TG O-16:1_16:0_16:0

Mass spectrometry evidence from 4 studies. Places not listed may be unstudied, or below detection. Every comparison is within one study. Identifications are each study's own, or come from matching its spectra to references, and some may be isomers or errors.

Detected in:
right ventricle (Ovis aries); 2 studies
HEK293 cells (Homo sapiens); 1 study
MIA PaCa-2 cells (Homo sapiens); 1 study
brown adipose tissue (Mus musculus); 1 study
ear skin (Mus musculus); 1 study